## Ift27 – Intraflagellar transport 27 in Rattus norvegicus [B4F765]

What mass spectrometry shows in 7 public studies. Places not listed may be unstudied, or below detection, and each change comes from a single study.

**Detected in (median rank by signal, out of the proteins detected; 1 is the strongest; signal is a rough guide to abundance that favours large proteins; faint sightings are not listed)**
testis [rank 1700 of 5600 (1 study)]
spermatids [rank 1600 of 4200 (1 study)]
spermatocytes [rank 1600 of 4300 (1 study)]
heart primordium [rank 2800 of 7200 (1 study)]
PC12 cells [rank 2400 of 3900 (1 study)]
Sertoli cells [rank 2600 of 4400 (1 study)]
primitive heart tube [rank 4000 of 7100 (1 study)]
neurointermediate lobe of pituitary [rank 4700 of 7400 (2 studies, 4300 to 5100)]
INS-1E cells [rank 5800 of 10000 (1 study)]

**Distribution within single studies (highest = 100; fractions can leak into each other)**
testis 100, lung 7, kidney 4
fractions of INS-1E cells: cytoplasm 100, whole 30, nucleus 9, membranes 8

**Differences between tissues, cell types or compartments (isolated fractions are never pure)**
cytoplasm vs total lysate — Rattus norvegicus INS-1E cells — 2.4-fold higher (n=3)
testis vs kidney — Rattus norvegicus — 24-fold higher (n=4)